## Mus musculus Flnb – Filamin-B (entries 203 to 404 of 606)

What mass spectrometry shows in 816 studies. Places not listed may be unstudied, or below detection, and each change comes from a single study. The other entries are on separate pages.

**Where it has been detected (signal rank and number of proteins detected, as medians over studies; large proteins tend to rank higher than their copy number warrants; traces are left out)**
- astrocytes [#650 of 6800 (2 studies, 69 to 1200)]
- oocytes [#360 of 2000 (8 studies, middle half 200 to 480)]
- intestinal crypt (Paneth cell-enriched) [#250 of 1000 (1 study)]
- activated splenocytes [#570 of 5000 (1 study)]
- mammary xenograft tumor (Homo sapiens with Mus musculus) [#720 of 8100 (1 study)]
- glomerulus [#520 of 4200 (5 studies, 160 to 570)]
- ovary [#700 of 6900 (2 studies, 240 to 1200)]
- hepatocytes [#620 of 5300 (4 studies, 33 to 640)]
- muscle [#500 of 3500 (3 studies, 290 to 570)]
- tail tendon [#410 of 2300 (1 study)]
- dorsal root ganglion [#780 of 7900 (3 studies, 32 to 810)]
- hematopoietic progenitor cells [#740 of 6600 (1 study)]
- activated CD4+ T cells [#620 of 4600 (2 studies, 580 to 650)]
- primary hepatocytes [#650 of 4900 (2 studies, 550 to 740)]
- spermatocytes [#780 of 7000 (1 study)]
- neural stem cells [#570 of 3600 (4 studies, 520 to 620)]
- pluripotent stem cells [#800 of 7000 (1 study)]
- paw skin [#800 of 6900 (2 studies, 750 to 840)]
- 3T3-L1 adipocytes [#520 of 3000 (1 study)]
- thoracic aorta [#640 of 4400 (2 studies, 150 to 1100)]
- synovial fluid cells [#550 of 3100 (1 study)]
- sperm [#670 of 4600 (2 studies, 630 to 710)]
- lung neutrophils [#630 of 4000 (2 studies, 450 to 810)]
- T cells [#780 of 6100 (3 studies, 770 to 1000)]
- urine [#340 of 1100 (2 studies, 100 to 580)]
- gonadal adipose tissue [#840 of 6400 (1 study)]
- heart [#640 of 3700 (31 studies, middle half 440 to 1200)]
- cancer-associated fibroblasts [#790 of 5500 (1 study)]
- neuroblastoma tumor [#970 of 8200 (2 studies, 810 to 1100)]
- Hoxb8-derived neutrophils [#670 of 3900 (1 study)]
- thalamus [#1000 of 8800 (1 study)]
- muscle stem cells [#830 of 5900 (2 studies, 770 to 890)]
- intestinal smooth muscle [#340 of 960 (1 study)]
- circle of Willis [#690 of 4000 (1 study)]
- small mesenteric artery [#360 of 1100 (1 study)]
- cardiomyocytes [#720 of 3900 (2 studies, 490 to 950)]
- osteoclasts [#680 of 3400 (1 study)]
- naive CD8+ T cells [#790 of 4700 (2 studies, 660 to 930)]
- embryonic cerebral cortex [#920 of 6200 (2 studies, 760 to 1100)]
- testis [#850 of 5200 (9 studies, middle half 340 to 1700)]
- pancreatic ductal adenocarcinoma xenograft (Homo sapiens with Mus musculus) [#630 of 2800 (1 study)]
- subcutaneous white adipose tissue [#920 of 5900 (2 studies, 830 to 1000)]
- ileum (Mus musculus with Schistosoma mansoni) [#390 of 1100 (1 study)]
- naive CD4+ T cells [#720 of 3500 (4 studies, 230 to 1200)]
- brown adipose tissue [#830 of 4300 (11 studies, middle half 520 to 1000)]
- bone marrow neutrophils [#800 of 4000 (3 studies, 710 to 860)]
- preMegE bone marrow progenitors [#880 of 4200 (1 study)]
- gonadal white adipocytes [#1200 of 7600 (1 study)]
- adipose tissue [#1100 of 6500 (1 study)]
- right atrium [#1000 of 5500 (2 studies, 510 to 1500)]
- cortical GFP-negative cells [#870 of 3900 (2 studies, 870 to 880)]
- cecal contents (microbial community with Mus musculus) [#600 of 1800 (1 study)]
- muscle-tendon junction [#820 of 3400 (1 study)]
- tear fluid [#510 of 1300 (2 studies, 450 to 560)]
- activated B cells [#1200 of 7800 (2 studies, 1100 to 1300)]
- left atrium [#1000 of 5300 (2 studies, 480 to 1600)]
- CD4+ T cells [#1200 of 6600 (8 studies, middle half 600 to 2600)]
- cortical neurons [#1100 of 5800 (6 studies, 260 to 3500)]
- dentate gyrus [#890 of 3800 (2 studies, 750 to 1000)]
- preosteoclasts [#1100 of 5600 (1 study)]
- cornea [#470 of 1000 (2 studies, 390 to 550)]
- skeletal muscle [#920 of 3500 (12 studies, middle half 260 to 1100)]
- skeletal muscle fibers [#510 of 1000 (2 studies, 81 to 940)]
- ascites [#620 of 1500 (2 studies, 360 to 880)]
- bone marrow [#1100 of 4400 (4 studies, 580 to 2100)]
- gastrocnemius muscle [#880 of 2700 (5 studies, 560 to 1300)]
- quadriceps muscle [#950 of 3100 (3 studies, 680 to 1500)]
- Paneth cells [#1200 of 4600 (1 study)]
- soleus muscle [#1200 of 4800 (3 studies, 130 to 1500)]
- CD8+ T cells [#1500 of 6700 (11 studies, middle half 720 to 1900)]
- cerebral cortex [#1500 of 6600 (9 studies, middle half 1200 to 2600)]
- bone marrow-derived macrophages [#1200 of 4300 (12 studies, middle half 430 to 1900)]
- prostate [#1000 of 3100 (2 studies, 960 to 1100)]
- Paneth cells (Mus musculus with Salmonella enterica) [#1200 of 4600 (1 study)]
- midbrain [#1300 of 5100 (1 study)]
- spleen B cells [#1500 of 5900 (2 studies, 1200 to 1700)]
- bone marrow inflammatory monocytes [#1600 of 6700 (1 study)]
- saliva [#1000 of 2700 (1 study)]
- right ventricle [#1400 of 4800 (4 studies, 710 to 1600)]
- left ventricle [#1400 of 4700 (6 studies, 550 to 1700)]
- femur [#1600 of 6200 (1 study)]
- forearm bone [#1700 of 6400 (1 study)]
- microglia [#1600 of 5600 (8 studies, middle half 690 to 2600)]
- superior mesenteric artery [#1000 of 2400 (1 study)]
- blood myeloid cells [#1600 of 6000 (1 study)]
- IMG microglial cells [#1900 of 7700 (2 studies, 1600 to 2100)]
- spinal cord macrophages [#2000 of 8400 (1 study)]
- immortalized bone marrow-derived macrophages [#1400 of 4400 (5 studies, 570 to 3200)]
- leukemia stem cells [#1700 of 6100 (2 studies, 1600 to 1800)]
- aortic root [#1100 of 2400 (1 study)]
- LSK hematopoietic stem and progenitor cells [#870 of 1500 (1 study)]
- brain [#1700 of 5800 (30 studies, middle half 810 to 2800)]
- neural retina [#1800 of 6200 (2 studies, 1200 to 2400)]
- pelvis [#1800 of 6100 (1 study)]
- hippocampal slice culture [#970 of 1800 (1 study)]
- frontal cortex [#1700 of 5400 (2 studies, 1300 to 2100)]
- tibialis anterior muscle [#1200 of 2400 (2 studies, 1100 to 1300)]
- T-cell blasts [#1600 of 4100 (1 study)]
- cerebrospinal fluid [#1100 of 1800 (1 study)]
- prefrontal cortex [#1900 of 5600 (4 studies, 540 to 2600)]
- retina [#1900 of 5300 (6 studies, 1100 to 3200)]
- bone marrow monocytes [#1700 of 4100 (1 study)]
- primary neurons [#1900 of 5000 (2 studies, 170 to 3700)]
- olfactory bulb [#1900 of 5200 (2 studies, 1800 to 2100)]
- hippocampal graft (Homo sapiens with Mus musculus) [#2400 of 7600 (1 study)]
- calvaria [#1800 of 4600 (1 study)]
- dorsal root ganglion macrophages [#1200 of 1900 (1 study)]
- hippocampus [#2100 of 5400 (22 studies, middle half 1300 to 2500)]
- splenic CD4+ T cells [#1200 of 1700 (1 study)]
- macrophages [#2100 of 5500 (2 studies, 510 to 3700)]
- hippocampal neurons [#2700 of 8000 (1 study)]
- cerebellum [#2300 of 5700 (8 studies, middle half 1800 to 3400)]
- round spermatids [#2400 of 6100 (2 studies, 2000 to 2800)]
- mixed forebrain culture [#1800 of 3300 (1 study)]
- cytotoxic T cells [#2500 of 6600 (5 studies, 2400 to 2700)]
- Hoxb8-derived macrophages [#2200 of 5100 (2 studies, 2100 to 2300)]
- striatum [#2500 of 6100 (6 studies, 690 to 3900)]
- corpus callosum [#2400 of 5100 (2 studies, 2100 to 2600)]
- preCFU-E bone marrow progenitors [#2200 of 4400 (1 study)]
- spinal cord [#2000 of 3500 (3 studies, 1900 to 2500)]
- nucleus accumbens [#2500 of 5400 (1 study)]
- Y1 cells [#2000 of 3400 (1 study)]
- hypothalamus [#2900 of 6200 (4 studies, 1800 to 4100)]
- cortex [#3500 of 6700 (1 study)]
- natural killer cells [#3100 of 4600 (1 study)]

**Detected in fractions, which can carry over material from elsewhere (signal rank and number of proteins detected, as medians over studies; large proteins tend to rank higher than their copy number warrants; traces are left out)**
- epiblast stem cells, chromatin [#5 of 4000 (1 study)]
- 9091 pancreatic cancer cells, culture medium [#6 of 2700 (1 study)]
- embryonic fibroblasts, chromatin gradient fraction 5 [#5 of 570 (1 study)]
- SCLC cells, extracellular vesicles [#10 of 2300 (1 study)]
- pancreatic cancer cells, culture medium [#14 of 2800 (1 study)]
- astrocytes, culture medium [#23 of 3400 (1 study)]
- embryonic fibroblasts, membranes [#24 of 3700 (1 study)]
- pancreatic cancer cells, cell surface [#10 of 590 (1 study)]
- dermal microvascular endothelial cells, extracellular vesicles [#24 of 3300 (1 study)]
- brain endothelial cells, culture medium [#19 of 2000 (1 study)]
- pancreatic cancer cell lines, culture medium [#12 of 650 (1 study)]
- 4T1 cells, extracellular vesicles [#16 of 1100 (1 study)]
- pancreatic ductal adenocarcinoma cells, integrin adhesion complexes [#10 of 420 (1 study)]
- primary myoblasts, cytoplasm [#32 of 3800 (1 study)]
- 8661 pancreatic cancer cells, culture medium [#30 of 2600 (1 study)]
- placenta, extracellular vesicles [#23 of 1200 (1 study)]
- embryonic fibroblasts, cytoplasm [#30 of 2000 (1 study)]
- pancreatic stellate cells, culture medium [#11 of 260 (1 study)]
- iKras PDAC cells, RNA-bound proteins (OOPS interface) [#33 of 2200 (1 study)]
- C2C12 cells, cytoplasm [#62 of 6900 (1 study)]
- hepatocytes, culture medium [#29 of 1400 (1 study)]
- brain endothelial cells, extracellular vesicles [#67 of 4900 (1 study)]
- embryonic stem cells, cytosol [#56 of 3300 (1 study)]
- small intestinal epithelial cells, cytosol [#69 of 4900 (1 study)]
- liver, post-nuclear supernatant [#61 of 3800 (1 study)]
- small intestinal epithelial cells, membranes [#80 of 6400 (1 study)]
- pancreas, soluble fraction [#66 of 4000 (1 study)]
- MH-S cells, extracellular vesicles [#77 of 4300 (1 study)]
- iKras PDAC cells, OOPS organic phase [#64 of 2600 (1 study)]
- embryonic fibroblasts, chromatin gradient fraction 4 [#57 of 1900 (1 study)]
- kidney, extracted fraction [#81 of 2300 (1 study)]
- early differentiated embryonic stem cells, chromatin [#120 of 4200 (1 study)]
- embryonic stem cells, nucleus [#150 of 4200 (3 studies, 96 to 600)]
- reprogrammed hepatocytes, culture medium [#94 of 1700 (1 study)]
- TKE2 cells, extracellular vesicles [#86 of 1200 (1 study)]
- embryonic fibroblasts, cell surface [#79 of 970 (2 studies, 19 to 140)]
- intestinal organoids, mitochondria [#140 of 2700 (1 study)]
- hepatic stellate cells, cytosol [#160 of 3100 (1 study)]
- MIN6 cells, culture medium [#93 of 1100 (1 study)]
- lung, insoluble fraction [#130 of 2000 (1 study)]
- lung, soluble fraction [#130 of 1900 (1 study)]
- kidney, nuclear extract [#250 of 7200 (1 study)]
- pancreas, extracellular matrix-enriched fraction [#100 of 1200 (1 study)]
- C2C12 cells, nucleus [#240 of 5800 (1 study)]
- hepatic stellate cells, membranes [#200 of 3900 (1 study)]
- liver, extracellular vesicles [#130 of 1400 (1 study)]
- GT1-7 cells, mitochondria [#210 of 3400 (1 study)]
- heart, membranes [#250 of 4900 (1 study)]
- heart left ventricle, soluble fraction [#230 of 3800 (1 study)]
- E0771 LM2 cells, plasma membrane [#220 of 3300 (1 study)]
- embryonic fibroblasts, chromatin gradient fraction 2 [#160 of 1900 (1 study)]
- C2C12 myotubes, culture medium [#130 of 1200 (1 study)]
- embryonic fibroblasts, culture medium [#180 of 2300 (2 studies, 110 to 250)]
- 4T1 cells, microvesicles [#82 of 460 (1 study)]
- lung, nuclear extract [#340 of 7400 (1 study)]
- prostate dorsolateral lobe, extracellular matrix [#140 of 1200 (1 study)]
- embryonic stem cells, cell surface [#130 of 1000 (1 study)]
- embryonic stem cells, nuclear extract [#230 of 3200 (2 studies, 25 to 430)]
- 3T3-J2 fibroblasts, culture medium [#140 of 1100 (1 study)]
- urinary bladder, integral membranes [#190 of 1800 (1 study)]
- bone marrow c-Kit+ cells, culture medium [#140 of 1000 (1 study)]
- liver, cytoplasm [#370 of 6600 (1 study)]
- liver, nuclear extract [#380 of 6500 (1 study)]
- brain microvessels, microvascular fragments [#450 of 9100 (1 study)]
- mast cell intracellular traps, secretome [#100 of 440 (1 study)]
- fibroblasts, culture medium [#210 of 1900 (2 studies, 78 to 340)]
- primary hepatocytes, insoluble fraction [#230 of 2200 (1 study)]
- dermal fibroblasts, culture medium [#110 of 510 (3 studies, 18 to 240)]
- Melan-A cells, extracellular vesicles [#160 of 830 (1 study)]
- GT1-7 cells, light organelle pellet [#330 of 3500 (1 study)]
- primary hepatocytes, culture medium [#320 of 2900 (1 study)]
- bone marrow, cytoplasm [#520 of 7300 (1 study)]
- cortical cultures, culture medium (Mus musculus with Human alphaherpesvirus 1) [#310 of 2600 (1 study)]
- gonadal white adipocytes, culture medium [#540 of 6900 (1 study)]
- cortical cultures, culture medium [#350 of 2500 (1 study)]
- small intestine, extracellular vesicles [#220 of 900 (1 study)]
- MC3T3-E1 osteoblasts, extracellular vesicles [#180 of 650 (1 study)]